Oryctolagus cuniculus BRCA1, BRCA1 DNA repair associated

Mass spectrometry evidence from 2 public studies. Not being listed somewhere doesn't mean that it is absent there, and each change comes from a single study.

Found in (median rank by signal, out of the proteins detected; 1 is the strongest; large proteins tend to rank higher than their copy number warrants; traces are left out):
* liver | no. 350 of 1100 (1 study)
* liver (Oryctolagus cuniculus with Rabbit haemorrhagic disease virus) | no. 410 of 1200 (1 study)
* heart left ventricle | no. 1500 of 4300 (1 study)